Zfx – Zinc finger protein X-linked in Rattus norvegicus

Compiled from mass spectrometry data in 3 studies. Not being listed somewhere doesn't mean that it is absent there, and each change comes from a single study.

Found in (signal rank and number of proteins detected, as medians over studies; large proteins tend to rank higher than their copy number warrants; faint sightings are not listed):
neurointermediate lobe of pituitary  no. 4500 of 7800 (1 study)
INS-1E cells  no. 5700 of 10000 (1 study)
heart primordium  no. 4900 of 7200 (1 study)

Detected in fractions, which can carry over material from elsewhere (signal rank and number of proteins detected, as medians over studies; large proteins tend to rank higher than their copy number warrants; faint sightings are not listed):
INS-1E cells, nucleus  no. 2600 of 9300 (1 study)

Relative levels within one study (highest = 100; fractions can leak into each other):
fractions of INS-1E cells: nucleus 100, membranes 22, whole 20, cytoplasm 3

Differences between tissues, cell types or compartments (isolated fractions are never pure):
Rattus norvegicus INS-1E cells; cytoplasm vs total lysate: 9.8-fold lower (n=3)
Rattus norvegicus INS-1E cells; nucleus vs total lysate: 4.3-fold higher (n=3)